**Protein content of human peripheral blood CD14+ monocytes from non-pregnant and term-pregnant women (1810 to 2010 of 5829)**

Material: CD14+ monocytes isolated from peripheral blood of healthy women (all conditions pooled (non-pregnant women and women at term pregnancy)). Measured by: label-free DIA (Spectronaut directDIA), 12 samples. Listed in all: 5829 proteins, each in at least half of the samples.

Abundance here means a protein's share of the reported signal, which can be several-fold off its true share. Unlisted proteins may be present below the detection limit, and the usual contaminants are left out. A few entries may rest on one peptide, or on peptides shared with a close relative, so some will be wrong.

- RIN3, Ras and Rab interactor 3  34 ppm
- NUP214, Nuclear pore complex protein Nup214  34 ppm
- PI4KA, Phosphatidylinositol 4-kinase alpha  34 ppm
- PARVB, Beta-parvin  34 ppm
- PGLYRP1, Peptidoglycan recognition protein 1  34 ppm
- NUMB, Protein numb homolog  34 ppm
- EXOC7, Exocyst complex component 7  34 ppm
- EIF4B, Eukaryotic translation initiation factor 4B  34 ppm
- GFUS, GDP-L-fucose synthase  34 ppm
- HTATIP2, Protein HTATIP2  34 ppm
- A2M, Alpha-2-macroglobulin  34 ppm
- PRSS57, Serine protease 57  34 ppm
- ACADS, Short-chain specific acyl-CoA dehydrogenase, mitochondrial  34 ppm
- NIT1, Deaminated glutathione amidase  34 ppm
- DERA, Deoxyribose-phosphate aldolase  34 ppm
- ACSS1, Acetyl-coenzyme A synthetase 2-like, mitochondrial  34 ppm
- ACSL3, Fatty acid CoA ligase Acsl3  34 ppm
- HAT1, Histone acetyltransferase type B catalytic subunit  34 ppm
- PLRG1, Pleiotropic regulator 1  34 ppm
- UCHL5, Ubiquitin carboxyl-terminal hydrolase  34 ppm
- PML, Protein PML  34 ppm
- CC2D1A, Coiled-coil and C2 domain-containing protein 1A  34 ppm
- TMEM167A, Protein kish-A  34 ppm
- CYP27A1, Sterol 26-hydroxylase, mitochondrial  33 ppm
- PTTG1IP, Pituitary tumor-transforming gene 1 protein-interacting protein  33 ppm
- UCHL3, Ubiquitin carboxyl-terminal hydrolase isozyme L3  33 ppm
- FUCA1, Tissue alpha-L-fucosidase  33 ppm
- RHOT1, Mitochondrial Rho GTPase 1  33 ppm
- USP35, Ubiquitin carboxyl-terminal hydrolase 35  33 ppm
- PAPOLA, Poly(A) polymerase alpha  33 ppm
- SKIC3, Superkiller complex protein 3  33 ppm
- REL, Proto-oncogene c-Rel  33 ppm
- IDH3B, Isocitrate dehydrogenase [NAD] subunit beta, mitochondrial  33 ppm
- ICAM1, Intercellular adhesion molecule 1  33 ppm
- SNRPF, Small nuclear ribonucleoprotein F  33 ppm
- SUCLA2, Succinate--CoA ligase [ADP-forming] subunit beta, mitochondrial  33 ppm
- BAZ1B, Tyrosine-protein kinase BAZ1B  33 ppm
- IKBKG, NF-kappa-B essential modulator  33 ppm
- PLD4, 5'-3' exonuclease PLD4  33 ppm
- STRN, Striatin  33 ppm
- LAMTOR3, Ragulator complex protein LAMTOR3  33 ppm
- CASP4, Caspase-4  33 ppm
- NAE1, NEDD8-activating enzyme E1 regulatory subunit  33 ppm
- PACS1, Phosphofurin acidic cluster sorting protein 1  33 ppm
- H2AC20, Histone H2A type 2-C  33 ppm
- UMPS, Uridine 5'-monophosphate synthase  33 ppm
- BZW2, eIF5-mimic protein 1  33 ppm
- CEMIP2, Cell surface hyaluronidase CEMIP2  33 ppm
- AGPAT3, 1-acyl-sn-glycerol-3-phosphate acyltransferase gamma  33 ppm
- INTS3, Integrator complex subunit 3  33 ppm
- DNAJB1, DnaJ homolog subfamily B member 1  32 ppm
- USP4, Ubiquitin carboxyl-terminal hydrolase 4  32 ppm
- HIBCH, 3-hydroxyisobutyryl-CoA hydrolase, mitochondrial  32 ppm
- PPT1, Palmitoyl-protein thioesterase 1  32 ppm
- ACAA1, 3-ketoacyl-CoA thiolase, peroxisomal  32 ppm
- VBP1, Prefoldin subunit 3  32 ppm
- NUP54, Nucleoporin p54  32 ppm
- PSMD4, 26S proteasome non-ATPase regulatory subunit 4  32 ppm
- SNX12, Sorting nexin-12  32 ppm
- RPA2, Replication protein A 32 kDa subunit  32 ppm
- IMPA1, Inositol monophosphatase 1  32 ppm
- G3BP1, Ras GTPase-activating protein-binding protein 1  32 ppm
- CFP, Properdin  32 ppm
- OCIAD1, OCIA domain-containing protein 1  32 ppm
- ATP6V1D, V-type proton ATPase subunit D  32 ppm
- ZNF207, BUB3-interacting and GLEBS motif-containing protein ZNF207  32 ppm
- RAB3GAP1, Rab3 GTPase-activating protein catalytic subunit  32 ppm
- SMS, Spermine synthase  32 ppm
- TMED2, Transmembrane emp24 domain-containing protein 2  32 ppm
- NDUFB5, NADH dehydrogenase [ubiquinone] 1 beta subcomplex subunit 5, mitochondrial  32 ppm
- PF4, Platelet factor 4  32 ppm
- TBK1, Serine/threonine-protein kinase TBK1  31 ppm
- CHMP2A, Charged multivesicular body protein 2a  31 ppm
- S100P, Protein S100-P  31 ppm
- OGT, UDP-N-acetylglucosamine--peptide N-acetylglucosaminyltransferase 110 kDa subunit  31 ppm
- EXOC3, Exocyst complex component 3  31 ppm
- GALM, Galactose mutarotase  31 ppm
- POFUT1, GDP-fucose protein O-fucosyltransferase 1  31 ppm
- PPP6R1, Serine/threonine-protein phosphatase 6 regulatory subunit 1  31 ppm
- AGL, Glycogen debranching enzyme  31 ppm
- USP3, Ubiquitin carboxyl-terminal hydrolase 3  31 ppm
- PRPSAP2, Phosphoribosyl pyrophosphate synthase-associated protein 2  31 ppm
- VPS45, Vacuolar protein sorting-associated protein 45  31 ppm
- PSTPIP2, Proline-serine-threonine phosphatase-interacting protein 2  31 ppm
- ANKRD40, Ankyrin repeat domain-containing protein 40  31 ppm
- DDX50, ATP-dependent RNA helicase DDX50  31 ppm
- SRP72, Signal recognition particle subunit SRP72  31 ppm
- ABCF2, ATP-binding cassette sub-family F member 2  31 ppm
- OAS1, 2'-5'-oligoadenylate synthase 1  31 ppm
- E9PSI1, Transmembrane 9 superfamily member  31 ppm
- VPS39, Vam6/Vps39-like protein  31 ppm
- KDM2A, Lysine-specific demethylase 2A  31 ppm
- SRSF4, Serine/arginine-rich splicing factor 4  31 ppm
- MSRA, Mitochondrial peptide methionine sulfoxide reductase  31 ppm
- NMNAT1, Nicotinamide/nicotinic acid mononucleotide adenylyltransferase 1  31 ppm
- RAB44, Ras-related protein Rab-44  31 ppm
- ATP5MF-PTCD1, ATP synthase membrane subunit f  31 ppm
- P2RX4, P2X purinoceptor 4  31 ppm
- ATP6V0C, V-type proton ATPase 16 kDa proteolipid subunit c  31 ppm
- EIF2AK2, Interferon-induced, double-stranded RNA-activated protein kinase  31 ppm
- NDRG1, Protein NDRG1  30 ppm
- INPPL1, Phosphatidylinositol 3,4,5-trisphosphate 5-phosphatase 2  30 ppm
- PTDSS1, Phosphatidylserine synthase 1  30 ppm
- ATOX1, Copper transport protein ATOX1  30 ppm
- RPL23A, Large ribosomal subunit protein uL23  30 ppm
- VPS26B, Vacuolar protein sorting-associated protein 26B  30 ppm
- BICD2, Protein bicaudal D homolog 2  30 ppm
- SRRM1, Serine/arginine repetitive matrix protein 1  30 ppm
- CPSF3, Cleavage and polyadenylation specificity factor subunit 3  30 ppm
- RASAL3, RAS protein activator like-3  30 ppm
- MRE11, Double-strand break repair protein MRE11  30 ppm
- SPECC1, Cytospin-B  30 ppm
- DOCK5, Dedicator of cytokinesis protein 5  30 ppm
- SFXN1, Sideroflexin-1  30 ppm
- MTOR, Serine/threonine-protein kinase mTOR  30 ppm
- FGL2, Fibroleukin  30 ppm
- MOB3A, MOB kinase activator 3A  30 ppm
- CD101, Immunoglobulin superfamily member 2  30 ppm
- PMVK, Phosphomevalonate kinase  30 ppm
- TUBB1, Tubulin beta-1 chain  30 ppm
- MAP1S, Microtubule-associated protein 1S  30 ppm
- CUL5, Cullin-5  30 ppm
- PPP1R12A, Protein phosphatase 1 regulatory subunit 12A  30 ppm
- GOLGB1, Golgin subfamily B member 1  30 ppm
- PARP9, Protein mono-ADP-ribosyltransferase PARP9  30 ppm
- UBE2O, (E3-independent) E2 ubiquitin-conjugating enzyme  30 ppm
- CHIT1, Chitotriosidase-1  30 ppm
- PSMB7, Proteasome subunit beta type-7  30 ppm
- RPL13, Large ribosomal subunit protein eL13  30 ppm
- ABHD14B, Putative protein-lysine deacylase ABHD14B  29 ppm
- C11orf54, Ester hydrolase C11orf54  29 ppm
- TIAL1, Nucleolysin TIAR  29 ppm
- PHKG2, Phosphorylase b kinase gamma catalytic chain, liver/testis isoform  29 ppm
- MPST, 3-mercaptopyruvate sulfurtransferase  29 ppm
- MAN2C1, Alpha-mannosidase 2C1  29 ppm
- GFM1, Elongation factor G, mitochondrial  29 ppm
- EIF1AX, Eukaryotic translation initiation factor 1A, X-chromosomal  29 ppm
- ANKRD13A, Ankyrin repeat domain-containing protein 13A  29 ppm
- ACOT7, Cytosolic acyl coenzyme A thioester hydrolase  29 ppm
- VTI1B, Vesicle transport through interaction with t-SNAREs homolog 1B  29 ppm
- RER1, Protein RER1  29 ppm
- PAXX, Protein PAXX  29 ppm
- UNC45A, Protein unc-45 homolog A  29 ppm
- CSNK1A1, Casein kinase I isoform alpha  29 ppm
- GIT1, ARF GTPase-activating protein GIT1  29 ppm
- ADAP1, Arf-GAP with dual PH domain-containing protein 1  29 ppm
- PRKACA, cAMP-dependent protein kinase catalytic subunit alpha  29 ppm
- PPP3R1, Calcineurin subunit B type 1  29 ppm
- NDUFB6, NADH dehydrogenase [ubiquinone] 1 beta subcomplex subunit 6  29 ppm
- FGD2, FYVE, RhoGEF and PH domain-containing protein 2  29 ppm
- TRRAP, Transformation/transcription domain-associated protein  29 ppm
- TRAP1, Heat shock protein 75 kDa, mitochondrial  29 ppm
- TOMM70, Mitochondrial import receptor subunit TOM70  29 ppm
- FBL, rRNA 2'-O-methyltransferase fibrillarin  29 ppm
- CRNKL1, Crooked neck-like protein 1  29 ppm
- SYTL1, Synaptotagmin-like protein 1  29 ppm
- SLIRP, SRA stem-loop-interacting RNA-binding protein, mitochondrial  29 ppm
- DCTN4, Dynactin subunit 4  29 ppm
- CBX5, Chromobox protein homolog 5  29 ppm
- TMED4, Transmembrane emp24 domain-containing protein 4  29 ppm
- NEDD8, Ubiquitin-like protein NEDD8  29 ppm
- DSTN, Destrin  29 ppm
- ATXN10, Ataxin-10  29 ppm
- CUL4B, Cullin-4B  29 ppm
- ZC3HAV1, Zinc finger CCCH-type antiviral protein 1  28 ppm
- TF, Serotransferrin  28 ppm
- ASPH, Aspartyl/asparaginyl beta-hydroxylase  28 ppm
- SEC11C, Signal peptidase complex catalytic subunit SEC11C  28 ppm
- TTC1, Tetratricopeptide repeat protein 1  28 ppm
- SCFD1, Sec1 family domain-containing protein 1  28 ppm
- POLD1, DNA polymerase delta catalytic subunit  28 ppm
- PCYT1A, Choline-phosphate cytidylyltransferase A  28 ppm
- CPSF7, Cleavage and polyadenylation-specificity factor subunit 7  28 ppm
- MAPKAPK2, MAP kinase-activated protein kinase 2  28 ppm
- TIMM13, Mitochondrial import inner membrane translocase subunit Tim13  28 ppm
- SMARCE1, SWI/SNF-related matrix-associated actin-dependent regulator of chromatin subfamily E member 1  28 ppm
- AKR7A3, Aldo-keto reductase family 7 member A3  28 ppm
- FUBP3, Far upstream element-binding protein 3  28 ppm
- KIF13B, Kinesin-like protein KIF13B  28 ppm
- ACP3, Prostatic acid phosphatase  28 ppm
- PLXNC1, Plexin-C1  28 ppm
- MRPS27, Small ribosomal subunit protein mS27  28 ppm
- EMC1, ER membrane protein complex subunit 1  28 ppm
- RPE, Ribulose-phosphate 3-epimerase  28 ppm
- SLC25A12, Electrogenic aspartate/glutamate antiporter SLC25A12, mitochondrial  28 ppm
- EEF1E1, Eukaryotic translation elongation factor 1 epsilon-1  28 ppm
- IMPA2, Inositol monophosphatase 2  28 ppm
- LAMTOR4, Ragulator complex protein LAMTOR4  28 ppm
- ARHGEF18, Rho guanine nucleotide exchange factor 18  28 ppm
- TBL2, Transducin beta-like protein 2  28 ppm
- CHMP4B, Charged multivesicular body protein 4b  28 ppm
- RBM3, RNA-binding protein 3  28 ppm
- SLC25A10, Mitochondrial dicarboxylate carrier  28 ppm
- SLK, STE20-like serine/threonine-protein kinase  28 ppm
- RBM14, RNA-binding protein 14  28 ppm
- BAG6, Large proline-rich protein BAG6  28 ppm
- AQR, RNA helicase aquarius  28 ppm
- BORCS6, BLOC-1-related complex subunit 6  28 ppm
- BRD4, Bromodomain-containing protein 4  28 ppm
- AOAH, Acyloxyacyl hydrolase  28 ppm
- TNFAIP8, Tumor necrosis factor alpha-induced protein 8  27 ppm